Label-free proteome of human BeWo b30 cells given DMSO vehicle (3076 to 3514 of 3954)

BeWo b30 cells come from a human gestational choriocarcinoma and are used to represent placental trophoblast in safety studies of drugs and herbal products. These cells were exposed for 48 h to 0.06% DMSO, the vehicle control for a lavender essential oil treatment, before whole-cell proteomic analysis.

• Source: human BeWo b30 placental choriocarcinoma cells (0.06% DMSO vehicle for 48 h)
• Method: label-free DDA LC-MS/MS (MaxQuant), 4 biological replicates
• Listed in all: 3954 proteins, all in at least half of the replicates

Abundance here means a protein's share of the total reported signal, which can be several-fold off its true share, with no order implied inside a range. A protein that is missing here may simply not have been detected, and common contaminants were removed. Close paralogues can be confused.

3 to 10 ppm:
• AARSD1 (Alanyl-tRNA editing protein Aarsd1) [Q9BTE6]
• ABCF2 (ATP-binding cassette sub-family F member 2) [Q9UG63]
• ABCG2 (Broad substrate specificity ATP-binding cassette transporter ABCG2) [Q9UNQ0]
• ABRAXAS2 (BRISC complex subunit Abraxas 2) [Q15018]
• ACACA (Acetyl-CoA carboxylase 1) [Q13085]
• ACOT7 (Cytosolic acyl coenzyme A thioester hydrolase) [O00154]
• ACP2 (Lysosomal acid phosphatase) [P11117]
• ACSF2 (Medium-chain acyl-CoA ligase ACSF2, mitochondrial) [Q96CM8]
• ACTR1B (Beta-centractin) [P42025]
• ADA (Adenosine deaminase) [P00813]
• ADAM15 (Disintegrin and metalloproteinase domain-containing protein 15) [Q13444]
• ADISSP (Adipose-secreted signaling protein) [Q9GZN8]
• ADRM1 (Proteasomal ubiquitin receptor ADRM1) [Q16186]
• AGK (Acylglycerol kinase, mitochondrial) [Q53H12]
• AKAP9 (A-kinase anchor protein 9) [Q99996]
• AMOTL2 (Angiomotin-like protein 2) [Q9Y2J4]
• ANAPC16 (Anaphase-promoting complex subunit 16) [Q96DE5]
• ANKS1A (Ankyrin repeat and SAM domain-containing protein 1A) [Q92625]
• ANKZF1 (tRNA endonuclease ANKZF1) [Q9H8Y5]
• ANO6 (Anoctamin-6) [Q4KMQ2]
• AP1G1 (AP-1 complex subunit gamma-1) [O43747]
• APC (Adenomatous polyposis coli protein) [P25054]
• APOE (Apolipoprotein E) [P02649]
• ARFIP2 (Arfaptin-2) [P53365]
• ARHGAP18 (Rho GTPase-activating protein 18) [Q8N392]
• ARHGAP21 (Rho GTPase-activating protein 21) [Q5T5U3]
• ARHGEF1 (Rho guanine nucleotide exchange factor 1) [Q92888]
• ARL6IP1 (ADP-ribosylation factor-like protein 6-interacting protein 1) [Q15041]
• ARL6IP4 (ADP-ribosylation factor-like protein 6-interacting protein 4) [Q66PJ3]
• ARRB1 (Beta-arrestin-1) [P49407]
• ARSB (Arylsulfatase B) [P15848]
• ASAH1 (Acid ceramidase) [Q13510]
• ASCC3 (Activating signal cointegrator 1 complex subunit 3) [Q8N3C0]
• ATF7IP (Activating transcription factor 7-interacting protein 1) [Q6VMQ6]
• ATG4B (Cysteine protease ATG4B) [Q9Y4P1]
• ATP6V1H (V-type proton ATPase subunit H) [Q9UI12]
• AUP1 (Lipid droplet-regulating VLDL assembly factor AUP1) [Q9Y679]
• BBLN (Bublin coiled-coil protein) [Q9BUW7]
• BCAR1 (Breast cancer anti-estrogen resistance protein 1) [P56945]
• BCL10 (B-cell lymphoma/leukemia 10) [O95999]
• BCL7B (B-cell CLL/lymphoma 7 protein family member B) [Q9BQE9]
• BEND3 (BEN domain-containing protein 3) [Q5T5X7]
• BIRC2 (Baculoviral IAP repeat-containing protein 2) [Q13490]
• BLOC1S5 (Biogenesis of lysosome-related organelles complex 1 subunit 5) [Q8TDH9]
• BOP1 (Ribosome biogenesis protein BOP1) [Q14137]
• BPGM (Bisphosphoglycerate mutase) [P07738]
• BPNT2 (Golgi-resident adenosine 3',5'-bisphosphate 3'-phosphatase) [Q9NX62]
• BRD9 (Bromodomain-containing protein 9) [Q9H8M2]
• BRI3BP (BRI3-binding protein) [Q8WY22]
• BRMS1L (Breast cancer metastasis-suppressor 1-like protein) [Q5PSV4]
• BROX (BRO1 domain-containing protein BROX) [Q5VW32]
• BSDC1 (BSD domain-containing protein 1) [Q9NW68]
• BTAF1 (TATA-binding protein-associated factor 172) [O14981]
• C1orf21 (Uncharacterized protein C1orf21) [Q9H246]
• C1orf52 (UPF0690 protein C1orf52) [Q8N6N3]
• C8orf82 (UPF0598 protein C8orf82) [Q6P1X6]
• CAAP1 (Caspase activity and apoptosis inhibitor 1) [Q9H8G2]
• CAD (Multifunctional protein CAD) [P27708]
• CASC3 (Protein CASC3) [O15234]
• CCDC40 (Coiled-coil domain-containing protein 40) [Q4G0X9]
• CDC42BPB (Serine/threonine-protein kinase MRCK beta) [Q9Y5S2]
• CDK13 (Cyclin-dependent kinase 13) [Q14004]
• CDK9 (Cyclin-dependent kinase 9) [P50750]
• CDKAL1 (Threonylcarbamoyladenosine tRNA methylthiotransferase) [Q5VV42]
• CENPC (Centromere protein C) [Q03188]
• CENPH (Centromere protein H) [Q9H3R5]
• CENPK (Centromere protein K) [Q9BS16]
• CEP192 (Centrosomal protein of 192 kDa) [Q8TEP8]
• CERS2 (Ceramide synthase 2) [Q96G23]
• CFAP36 (Cilia- and flagella-associated protein 36) [Q96G28]
• CFAP54 (Cilia- and flagella-associated protein 54) [Q96N23]
• CHCHD6 (MICOS complex subunit MIC25) [Q9BRQ6]
• CHD1 (Chromodomain-helicase-DNA-binding protein 1) [O14646]
• CHMP1B (Charged multivesicular body protein 1b) [Q7LBR1]
• CHMP2B (Charged multivesicular body protein 2b) [Q9UQN3]
• CISD1 (CDGSH iron-sulfur domain-containing protein 1) [Q9NZ45]
• CLASP1 (CLIP-associating protein 1) [Q7Z460]
• CLEC1A (C-type lectin domain family 1 member A) [Q8NC01]
• CLMP (CXADR-like membrane protein) [Q9H6B4]
• CNOT1 (CCR4-NOT transcription complex subunit 1) [A5YKK6]
• CNP (2',3'-cyclic-nucleotide 3'-phosphodiesterase) [P09543]
• COBL (Protein cordon-bleu) [O75128]
• COG2 (Conserved oligomeric Golgi complex subunit 2) [Q14746]
• COL4A1 (Collagen alpha-1(IV) chain) [P02462]
• COMMD2 (COMM domain-containing protein 2) [Q86X83]
• COPRS (Coordinator of PRMT5 and differentiation stimulator) [Q9NQ92]
• CORO7 (Coronin-7) [P57737]
• COX19 (Cytochrome c oxidase assembly protein COX19) [Q49B96]
• CPNE3 (Copine-3) [O75131]
• CPSF1 (Cleavage and polyadenylation specificity factor subunit 1) [Q10570]
• CPSF3 (Cleavage and polyadenylation specificity factor subunit 3) [Q9UKF6]
• CRELD1 (Protein disulfide isomerase CRELD1) [Q96HD1]
• CRIP2 (Cysteine-rich protein 2) [P52943]
• CRYBG3 (Very large A-kinase anchor protein) [Q68DQ2]
• CTBP2 (C-terminal-binding protein 2) [P56545]
• CTSA (Lysosomal protective protein) [P10619]
• CYFIP1 (Cytoplasmic FMR1-interacting protein 1) [Q7L576]
• DCAF7 (DDB1- and CUL4-associated factor 7) [P61962]
• DDX3Y (ATP-dependent RNA helicase DDX3Y) [O15523]
• DDX4 (Probable ATP-dependent RNA helicase DDX4) [Q9NQI0]
• DDX52 (Probable ATP-dependent RNA helicase DDX52) [Q9Y2R4]
• DENND4C (DENN domain-containing protein 4C) [Q5VZ89]
• DERPC (Decreased expression in renal and prostate cancer protein) [P0CG12]
• DES (Desmin) [P17661]
• DHX36 (ATP-dependent DNA/RNA helicase DHX36) [Q9H2U1]
• DIABLO (Diablo IAP-binding mitochondrial protein) [Q9NR28]
• DMAP1 (DNA methyltransferase 1-associated protein 1) [Q9NPF5]
• DNAAF2 (Protein kintoun) [Q9NVR5]
• DNAH7 (Dynein axonemal heavy chain 7) [Q8WXX0]
• DNAJC17 (DnaJ homolog subfamily C member 17) [Q9NVM6]
• DNAJC3 (DnaJ homolog subfamily C member 3) [Q13217]
• DNPH1 (5-hydroxymethyl-dUMP N-hydrolase) [O43598]
• DST (Dystonin) [Q03001]
• DTNBP1 (Dysbindin) [Q96EV8]
• DUS3L (tRNA-dihydrouridine(47) synthase [NAD(P)(+)]-like) [Q96G46]
• DUSP11 (RNA/RNP complex-1-interacting phosphatase) [O75319]
• DYNC1I1 (Cytoplasmic dynein 1 intermediate chain 1) [O14576]
• EAPP (E2F-associated phosphoprotein) [Q56P03]
• ECHDC1 (Ethylmalonyl-CoA decarboxylase) [Q9NTX5]
• EFNA1 (Ephrin-A1) [P20827]
• EIF1B (Eukaryotic translation initiation factor 1b) [O60739]
• EIF2B2 (Translation initiation factor eIF2B subunit beta) [P49770]
• EIF4G3 (Eukaryotic translation initiation factor 4 gamma 3) [O43432]
• ELP1 (Elongator complex protein 1) [O95163]
• EMC2 (ER membrane protein complex subunit 2) [Q15006]
• EMC3 (ER membrane protein complex subunit 3) [Q9P0I2]
• EPHB4 (Ephrin type-B receptor 4) [P54760]
• ERAL1 (GTPase Era, mitochondrial) [O75616]
• ERBIN (Erbin) [Q96RT1]
• ERCC6L (DNA excision repair protein ERCC-6-like) [Q2NKX8]
• ERMP1 (Endoplasmic reticulum metallopeptidase 1) [Q7Z2K6]
• EXD2 (Exonuclease 3'-5' domain-containing protein 2) [Q9NVH0]
• EXOC8 (Exocyst complex component 8) [Q8IYI6]
• FADD (FAS-associated death domain protein) [Q13158]
• FAM107B (Protein FAM107B) [Q9H098]
• FAM117B (Protein FAM117B) [Q6P1L5]
• FAM241B (Protein FAM241B) [Q96D05]
• FBXO22 (F-box only protein 22) [Q8NEZ5]
• FDFT1 (Squalene synthase) [P37268]
• FDX2 (Ferredoxin-2, mitochondrial) [Q6P4F2]
• FHOD1 (FH1/FH2 domain-containing protein 1) [Q9Y613]
• FMNL2 (Formin-like protein 2) [Q96PY5]
• FMR1 (Fragile X messenger ribonucleoprotein 1) [Q06787]
• FN3KRP (Ketosamine-3-kinase) [Q9HA64]
• FOSL2 (Fos-related antigen 2) [P15408]
• FOXO1 (Forkhead box protein O1) [Q12778]
• FTL (Ferritin light chain) [P02792]
• FYB1 (FYN-binding protein 1) [O15117]
• GABARAPL2 (Gamma-aminobutyric acid receptor-associated protein-like 2) [P60520]
• GAK (Cyclin-G-associated kinase) [O14976]
• GALK1 (Galactokinase) [P51570]
• GBE1 (1,4-alpha-glucan-branching enzyme) [Q04446]
• GCDH (Glutaryl-CoA dehydrogenase, mitochondrial) [Q92947]
• GCFC2 (Intron Large complex component GCFC2) [P16383]
• GCM1 (Chorion-specific transcription factor GCMa) [Q9NP62]
• GDI1 (Rab GDP dissociation inhibitor alpha) [P31150]
• GET4 (Golgi to ER traffic protein 4 homolog) [Q7L5D6]
• GFUS (GDP-L-fucose synthase) [Q13630]
• GGA2 (ADP-ribosylation factor-binding protein GGA2) [Q9UJY4]
• GIT1 (ARF GTPase-activating protein GIT1) [Q9Y2X7]
• GIT2 (ARF GTPase-activating protein GIT2) [Q14161]
• GLUL (Glutamine synthetase) [P15104]
• GMPPB (Mannose-1-phosphate guanylyltransferase catalytic subunit beta) [Q9Y5P6]
• GNAI1 (Guanine nucleotide-binding protein G(i) subunit alpha-1) [P63096]
• GNAI2 (Guanine nucleotide-binding protein G(i) subunit alpha-2) [P04899]
• GNAQ (Guanine nucleotide-binding protein G(q) subunit alpha) [P50148]
• GNB4 (Guanine nucleotide-binding protein subunit beta-4) [Q9HAV0]
• GNL3L (Guanine nucleotide-binding protein-like 3-like protein) [Q9NVN8]
• GOLGA1 (Golgin subfamily A member 1) [Q92805]
• GOSR1 (Golgi SNAP receptor complex member 1) [O95249]
• GPATCH1 (G patch domain-containing protein 1) [Q9BRR8]
• GPD2 (Glycerol-3-phosphate dehydrogenase, mitochondrial) [P43304]
• GPX4 (Phospholipid hydroperoxide glutathione peroxidase GPX4) [P36969]
• GRN (Progranulin) [P28799]
• GTF3C4 (General transcription factor 3C polypeptide 4) [Q9UKN8]
• GTPBP3 (5-taurinomethyluridine-[tRNA] synthase subunit GTPB3, mitochondrial) [Q969Y2]
• GTSE1 (G2 and S phase-expressed protein 1) [Q9NYZ3]
• HDDC3 (Guanosine-3',5'-bis(diphosphate) 3'-pyrophosphohydrolase MESH1) [Q8N4P3]
• HEATR3 (HEAT repeat-containing protein 3) [Q7Z4Q2]
• HELLS (Lymphoid-specific helicase) [Q9NRZ9]
• HEMK2 (Methyltransferase HEMK2) [Q9Y5N5]
• HIF1AN (Hypoxia-inducible factor 1-alpha inhibitor) [Q9NWT6]
• HK1 (Hexokinase-1) [P19367]
• HMGXB4 (HMG domain-containing protein 4) [Q9UGU5]
• HOOK2 (Protein Hook homolog 2) [Q96ED9]
• HSD17B12 (Very-long-chain 3-oxoacyl-CoA reductase) [Q53GQ0]
• HSPA13 (Heat shock 70 kDa protein 13) [P48723]
• IFI30 (Gamma-interferon-inducible lysosomal thiol reductase) [P13284]
• IL6ST (Interleukin-6 receptor subunit beta) [P40189]
• ING3 (Inhibitor of growth protein 3) [Q9NXR8]
• INTS12 (Integrator complex subunit 12) [Q96CB8]
• IRF6 (Interferon regulatory factor 6) [O14896]
• ISM2 (Isthmin-2) [Q6H9L7]
• ITPK1 (Inositol-tetrakisphosphate 1-kinase) [Q13572]
• ITSN2 (Intersectin-2) [Q9NZM3]
• JADE3 (Protein Jade-3) [Q92613]
• JSRP1 (Junctional sarcoplasmic reticulum protein 1) [Q96MG2]
• KANK1 (KN motif and ankyrin repeat domain-containing protein 1) [Q14678]
• KAT8 (Histone acetyltransferase KAT8) [Q9H7Z6]
• KIAA1191 (Putative monooxygenase p33MONOX) [Q96A73]
• KIF23 (Kinesin-like protein KIF23) [Q02241]
• KMT2D (Histone-lysine N-methyltransferase 2D) [O14686]
• KRAS (GTPase KRas) [P01116]
• LANCL2 (LanC-like protein 2) [Q9NS86]
• LMO7 (LIM domain only protein 7) [Q8WWI1]
• LRBA (Lipopolysaccharide-responsive and beige-like anchor protein) [P50851]
• LRRC40 (Leucine-rich repeat-containing protein 40) [Q9H9A6]
• LRRC57 (Leucine-rich repeat-containing protein 57) [Q8N9N7]
• LSG1 (Large subunit GTPase 1 homolog) [Q9H089]
• MACF1 (Microtubule-actin cross-linking factor 1, isoforms 1/2/3/4/5) [Q9UPN3]
• MACO1 (Macoilin) [Q8N5G2]
• MACROD1 (ADP-ribose glycohydrolase MACROD1) [Q9BQ69]
• MAN1A2 (Mannosyl-oligosaccharide 1,2-alpha-mannosidase IB) [O60476]
• MAN2A1 (Alpha-mannosidase 2) [Q16706]
• MAP1S (Microtubule-associated protein 1S) [Q66K74]
• MAP3K7 (Mitogen-activated protein kinase kinase kinase 7) [O43318]
• MAPK1 (Mitogen-activated protein kinase 1) [P28482]
• MAPT [Y-FGCZCont00172]
• MARK2 (Serine/threonine-protein kinase MARK2) [Q7KZI7]
• MDN1 (Midasin) [Q9NU22]
• ME2 (NAD-dependent malic enzyme, mitochondrial) [P23368]
• MEAK7 (MTOR-associated protein MEAK7) [Q6P9B6]
• MECR (Enoyl-[acyl-carrier-protein] reductase, mitochondrial) [Q9BV79]
• MED26 (Mediator of RNA polymerase II transcription subunit 26) [O95402]
• METTL14 (N(6)-adenosine-methyltransferase non-catalytic subunit METTL14) [Q9HCE5]
• MGME1 (Mitochondrial genome maintenance exonuclease 1) [Q9BQP7]
• MIDEAS (Mitotic deacetylase-associated SANT domain protein) [Q6PJG2]
• MIEN1 (Migration and invasion enhancer 1) [Q9BRT3]
• MIS18A (Protein Mis18-alpha) [Q9NYP9]
• MLLT1 (Protein ENL) [Q03111]
• MRI1 (Methylthioribose-1-phosphate isomerase) [Q9BV20]
• MRM1 (rRNA methyltransferase 1, mitochondrial) [Q6IN84]
• MRPL24 (Large ribosomal subunit protein uL24m) [Q96A35]
• MRPL4 (Large ribosomal subunit protein uL4m) [Q9BYD3]
• MRPL48 (Large ribosomal subunit protein mL48) [Q96GC5]
• MRPS14 (Small ribosomal subunit protein uS14m) [O60783]
• MTIF3 (Translation initiation factor IF-3, mitochondrial) [Q9H2K0]
• MYO18A (Unconventional myosin-XVIIIa) [Q92614]
• NAGA (Alpha-N-acetylgalactosaminidase) [P17050]
• NBPF15 (NBPF family member NBPF15) [Q8N660]
• NCKAP1 (Nck-associated protein 1) [Q9Y2A7]
• NCOR1 (Nuclear receptor corepressor 1) [O75376]
• NDE1 (Nuclear distribution protein nudE homolog 1) [Q9NXR1]
• NDUFA9 (NADH dehydrogenase [ubiquinone] 1 alpha subcomplex subunit 9, mitochondrial) [Q16795]
• NEDD1 (Protein NEDD1) [Q8NHV4]
• NFXL1 (NF-X1-type zinc finger protein NFXL1) [Q6ZNB6]
• NGRN (Neugrin) [Q9NPE2]
• NHLRC3 (NHL repeat-containing protein 3) [Q5JS37]
• NHS (Actin remodeling regulator NHS) [Q6T4R5]
• NIT1 (Deaminated glutathione amidase) [Q86X76]
• NKAP (NF-kappa-B-activating protein) [Q8N5F7]
• NPC1 (NPC intracellular cholesterol transporter 1) [O15118]
• NRAS (GTPase NRas) [P01111]
• NRBF2 (Nuclear receptor-binding factor 2) [Q96F24]
• NSMCE3 (Non-structural maintenance of chromosomes element 3 homolog) [Q96MG7]
• NSRP1 (Nuclear speckle splicing regulatory protein 1) [Q9H0G5]
• NT5C3A (Cytosolic 5'-nucleotidase 3A) [Q9H0P0]
• NUDCD3 (NudC domain-containing protein 3) [Q8IVD9]
• NUDT15 (Nucleotide triphosphate diphosphatase NUDT15) [Q9NV35]
• NUDT3 (Diphosphoinositol polyphosphate phosphohydrolase 1) [O95989]
• NUFIP1 (FMR1-interacting protein NUFIP1) [Q9UHK0]
• NUP210 (Nuclear pore membrane glycoprotein 210) [Q8TEM1]
• NUP85 (Nuclear pore complex protein Nup85) [Q9BW27]
• NXF1 (Nuclear RNA export factor 1) [Q9UBU9]
• OGT (UDP-N-acetylglucosamine--peptide N-acetylglucosaminyltransferase 110 kDa subunit) [O15294]
• OSBPL11 (Oxysterol-binding protein-related protein 11) [Q9BXB4]
• PABIR1 (PPP2R1A-PPP2R2A-interacting phosphatase regulator 1) [Q96E09]
• PARG (Poly(ADP-ribose) glycohydrolase) [Q86W56]
• PATJ (InaD-like protein) [Q8NI35]
• PDE12 (2',5'-phosphodiesterase 12) [Q6L8Q7]
• PDE4DIP (Myomegalin) [Q5VU43]
• PDXK (Pyridoxal kinase) [O00764]
• PES1 (Pescadillo homolog) [O00541]
• PFKM (ATP-dependent 6-phosphofructokinase, muscle type) [P08237]
• PFN2 (Profilin-2) [P35080]
• PIGK (GPI-anchor transamidase) [Q92643]
• PIP5K1A (Phosphatidylinositol 4-phosphate 5-kinase type-1 alpha) [Q99755]
• PIR (Pirin) [O00625]
• PLCH1 (1-phosphatidylinositol 4,5-bisphosphate phosphodiesterase eta-1) [Q4KWH8]
• PLEKHF1 (Pleckstrin homology domain-containing family F member 1) [Q96S99]
• PLOD2 (Procollagen-lysine,2-oxoglutarate 5-dioxygenase 2) [O00469]
• POLB (DNA polymerase beta) [P06746]
• POLD1 (DNA polymerase delta catalytic subunit) [P28340]
• POLR2G (DNA-directed RNA polymerase II subunit RPB7) [P62487]
• POLR3F (DNA-directed RNA polymerase III subunit RPC6) [Q9H1D9]
• POM121 (Nuclear envelope pore membrane protein POM 121) [Q96HA1]
• PPAN (Suppressor of SWI4 1 homolog) [Q9NQ55]
• PPIC (Peptidyl-prolyl cis-trans isomerase C) [P45877]
• PPIP5K2 (Inositol hexakisphosphate and diphosphoinositol-pentakisphosphate kinase 2) [O43314]
• PPM1F (Protein phosphatase 1F) [P49593]
• PPP1R8 (Nuclear inhibitor of protein phosphatase 1) [Q12972]
• PPP3CA (Protein phosphatase 3 catalytic subunit alpha) [Q08209]
• PRKAB1 (5'-AMP-activated protein kinase subunit beta-1) [Q9Y478]
• PRPSAP2 (Phosphoribosyl pyrophosphate synthase-associated protein 2) [O60256]
• PSMD5 (26S proteasome non-ATPase regulatory subunit 5) [Q16401]
• PSTPIP2 (Proline-serine-threonine phosphatase-interacting protein 2) [Q9H939]
• PTER (N-acetyltaurine hydrolase) [Q96BW5]
• PTGR1 (Prostaglandin reductase 1) [Q14914]
• PTGR2 (Prostaglandin reductase 2) [Q8N8N7]
• PTP4A2 (Protein tyrosine phosphatase type IVA 2) [Q12974]
• PTPN14 (Tyrosine-protein phosphatase non-receptor type 14) [Q15678]
• PUDP (Pseudouridine-5'-phosphatase) [Q08623]
• PVR (Poliovirus receptor) [P15151]
• PYCR2 (Pyrroline-5-carboxylate reductase 2) [Q96C36]
• QNG1 (Queuosine 5'-phosphate N-glycosylase/hydrolase) [Q5T6V5]
• QRSL1 (Glutamyl-tRNA(Gln) amidotransferase subunit A, mitochondrial) [Q9H0R6]
• QSOX2 (Sulfhydryl oxidase 2) [Q6ZRP7]
• QTRT1 (Queuine tRNA-ribosyltransferase catalytic subunit 1) [Q9BXR0]
• RAB11FIP4 (Rab11 family-interacting protein 4) [Q86YS3]
• RAB3GAP2 (Rab3 GTPase-activating protein non-catalytic subunit) [Q9H2M9]
• RABGAP1 (Rab GTPase-activating protein 1) [Q9Y3P9]
• RAD51AP1 (RAD51-associated protein 1) [Q96B01]
• RANBP9 (Ran-binding protein 9) [Q96S59]
• RASAL2 (Ras GTPase-activating protein nGAP) [Q9UJF2]
• RASSF2 (Ras association domain-containing protein 2) [P50749]
• RBBP9 (Serine hydrolase RBBP9) [O75884]
• RBM22 (Pre-mRNA-splicing factor RBM22) [Q9NW64]
• RBM5 (RNA-binding protein 5) [P52756]
• RBMXL1 (RNA binding motif protein, X-linked-like-1) [Q96E39]
• RFC1 (Replication factor C subunit 1) [P35251]
• RIOK1 (Serine/threonine-protein kinase RIO1) [Q9BRS2]
• RMDN1 (Regulator of microtubule dynamics protein 1) [Q96DB5]
• RNF25 (E3 ubiquitin-protein ligase RNF25) [Q96BH1]
• RNMT (mRNA cap guanine-N(7) methyltransferase) [O43148]
• RO60 (RNA-binding protein RO60) [P10155]
• RPA1 (Replication protein A 70 kDa DNA-binding subunit) [P27694]
• RPF2 (Ribosome production factor 2 homolog) [Q9H7B2]
• RPIA (Ribose-5-phosphate isomerase) [P49247]
• RPL26L1 (Ribosomal protein uL24-like) [Q9UNX3]
• RPUSD2 (Pseudouridylate synthase RPUSD2) [Q8IZ73]
• RRP9 (U3 small nucleolar RNA-interacting protein 2) [O43818]
• RTCA (RNA 3'-terminal phosphate cyclase) [O00442]
• RTKN (Rhotekin) [Q9BST9]
• S100A14 (Protein S100-A14) [Q9HCY8]
• SAMD1 (Sterile alpha motif domain-containing protein 1) [Q6SPF0]
• SART3 (Spliceosome associated factor 3, U4/U6 recycling protein) [Q15020]
• SBNO1 (Protein strawberry notch homolog 1) [A3KN83]
• SCYL1 (N-terminal kinase-like protein) [Q96KG9]
• SCYL2 (SCY1-like protein 2) [Q6P3W7]
• SDCBP (Syntenin-1) [O00560]
• SEC24B (Protein transport protein Sec24B) [O95487]
• SEH1L (Nucleoporin SEH1) [Q96EE3]
• SETD2 (Histone-lysine N-methyltransferase SETD2) [Q9BYW2]
• SGO2 (Shugoshin 2) [Q562F6]
• SHROOM3 (Protein Shroom3) [Q8TF72]
• SIGIRR (Single Ig IL-1-related receptor) [Q6IA17]
• SLC25A1 (Tricarboxylate transport protein, mitochondrial) [P53007]
• SLC25A11 (Mitochondrial 2-oxoglutarate/malate carrier protein) [Q02978]
• SLC38A1 (Sodium-coupled neutral amino acid symporter 1) [Q9H2H9]
• SLC38A2 (Sodium-coupled neutral amino acid symporter 2) [Q96QD8]
• SLC7A4 (Cationic amino acid transporter 4) [O43246]
• SLC7A6 (Y+L amino acid transporter 2) [Q92536]
• SMARCB1 (SWI/SNF-related matrix-associated actin-dependent regulator of chromatin subfamily B member 1) [Q12824]
• SMARCC2 (SWI/SNF complex subunit SMARCC2) [Q8TAQ2]
• SMARCD1 (SWI/SNF-related matrix-associated actin-dependent regulator of chromatin subfamily D member 1) [Q96GM5]
• SMYD5 (Protein-lysine N-trimethyltransferase SMYD5) [Q6GMV2]
• SNX27 (Sorting nexin-27) [Q96L92]
• SOX13 (Transcription factor SOX-13) [Q9UN79]
• SPARC (SPARC) [P09486]
• SPAST (Spastin) [Q9UBP0]
• SPINDOC (Spindlin interactor and repressor of chromatin-binding protein) [Q9BUA3]
• SPPL2A (Signal peptide peptidase-like 2A) [Q8TCT8]
• SPRYD7 (SPRY domain-containing protein 7) [Q5W111]
• SRC (Proto-oncogene tyrosine-protein kinase Src) [P12931]
• SRCAP (Helicase SRCAP) [Q6ZRS2]
• SRGAP2 (SLIT-ROBO Rho GTPase-activating protein 2) [O75044]
• ST14 (Suppressor of tumorigenicity 14 protein) [Q9Y5Y6]
• STAU2 (Double-stranded RNA-binding protein Staufen homolog 2) [Q9NUL3]
• STK4 (Serine/threonine-protein kinase 4) [Q13043]
• STK40 (Serine/threonine-protein kinase 40) [Q8N2I9]
• SUDS3 (Sin3 histone deacetylase corepressor complex component SDS3) [Q9H7L9]
• SUN1 (SUN domain-containing protein 1) [O94901]
• TAF4 (Transcription initiation factor TFIID subunit 4) [O00268]
• TAF6 (Transcription initiation factor TFIID subunit 6) [P49848]
• TAF8 (Transcription initiation factor TFIID subunit 8) [Q7Z7C8]
• TANC2 (Protein TANC2) [Q9HCD6]
• TBC1D10B (TBC1 domain family member 10B) [Q4KMP7]
• TBCD (Tubulin-specific chaperone D) [Q9BTW9]
• TBL2 (Transducin beta-like protein 2) [Q9Y4P3]
• TCF12 (Transcription factor 12) [Q99081]
• TCF7L2 (Transcription factor 7-like 2) [Q9NQB0]
• TEX10 (Testis-expressed protein 10) [Q9NXF1]
• TINAGL1 (Tubulointerstitial nephritis antigen-like) [Q9GZM7]
• TM9SF2 (Transmembrane 9 superfamily member 2) [Q99805]
• TM9SF4 (Transmembrane 9 superfamily member 4) [Q92544]
• TMED8 (Protein TMED8) [Q6PL24]
• TMEM165 (Putative divalent cation/proton antiporter TMEM165) [Q9HC07]
• TMEM30A (Cell cycle control protein 50A) [Q9NV96]
• TNIP1 (TNFAIP3-interacting protein 1) [Q15025]
• TOE1 (Target of EGR1 protein 1) [Q96GM8]
• TRAPPC8 (Trafficking protein particle complex subunit 8) [Q9Y2L5]
• TRIM24 (Transcription intermediary factor 1-alpha) [O15164]
• TRIM71 (E3 ubiquitin-protein ligase TRIM71) [Q2Q1W2]
• TRIP12 (E3 ubiquitin-protein ligase TRIP12) [Q14669]
• TRMT6 (tRNA (adenine(58)-N(1))-methyltransferase non-catalytic subunit TRM6) [Q9UJA5]
• TSEN15 (tRNA-splicing endonuclease subunit Sen15) [Q8WW01]
• TTC9C (Tetratricopeptide repeat protein 9C) [Q8N5M4]
• TTN (Titin) [Q8WZ42]
• TUBB3 (Tubulin beta-3 chain) [Q13509]
• TUBGCP2 (Gamma-tubulin complex component 2) [Q9BSJ2]
• TWF2 (Twinfilin-2) [Q6IBS0]
• TYMS (Thymidylate synthase) [P04818]
• UBAP1 (Ubiquitin-associated protein 1) [Q9NZ09]
• UBLCP1 (Ubiquitin-like domain-containing CTD phosphatase 1) [Q8WVY7]
• UBTD2 (Ubiquitin domain-containing protein 2) [Q8WUN7]
• UHRF1 (E3 ubiquitin-protein ligase UHRF1) [Q96T88]
• URM1 (Ubiquitin-related modifier 1) [Q9BTM9]
• USF1 (Upstream stimulatory factor 1) [P22415]
• UTRN (Utrophin) [P46939]
• UXS1 (UDP-glucuronic acid decarboxylase 1) [Q8NBZ7]
• UXT (Protein UXT) [Q9UBK9]
• VAV2 (Guanine nucleotide exchange factor VAV2) [P52735]
• VMA22 (Vacuolar ATPase assembly protein VMA22) [Q96NT0]
• VMP1 (Vacuole membrane protein 1) [Q96GC9]
• VPS37B (Vacuolar protein sorting-associated protein 37B) [Q9H9H4]
• VRK2 (Serine/threonine-protein kinase VRK2) [Q86Y07]
• WBP2 (WW domain-binding protein 2) [Q969T9]
• WDR26 (WD repeat-containing protein 26) [Q9H7D7]
• WDR36 (WD repeat-containing protein 36) [Q8NI36]
• WDR89 (WD repeat-containing protein 89) [Q96FK6]
• WFS1 (Wolframin) [O76024]
• WIPF1 (WAS/WASL-interacting protein family member 1) [O43516]
• WNK2 (Serine/threonine-protein kinase WNK2) [Q9Y3S1]
• WWTR1 (WW domain-containing transcription regulator protein 1) [Q9GZV5]
• XPOT (Exportin-T) [O43592]
• YBX2 (Y-box-binding protein 2) [Q9Y2T7]
• YY2 (Transcription factor YY2) [O15391]
• ZCCHC9 (Zinc finger CCHC domain-containing protein 9) [Q8N567]
• ZDHHC5 (Palmitoyltransferase ZDHHC5) [Q9C0B5]
• ZFP36L1 (mRNA decay activator protein ZFP36L1) [Q07352]
• ZFP91 (E3 ubiquitin-protein ligase ZFP91) [Q96JP5]
• ZGPAT (Zinc finger CCCH-type with G patch domain-containing protein) [Q8N5A5]
• ZNF148 (Zinc finger protein 148) [Q9UQR1]
• ZNF286A (Zinc finger protein 286A) [Q9HBT8]
• ZNF445 (Zinc finger protein 445) [P59923]
• ZNF511 (Zinc finger protein 511) [Q8NB15]
• ZNF622 (Cytoplasmic 60S subunit biogenesis factor ZNF622) [Q969S3]
• ZNF732 (Zinc finger protein 732) [B4DXR9]
• ZNRF2 (E3 ubiquitin-protein ligase ZNRF2) [Q8NHG8]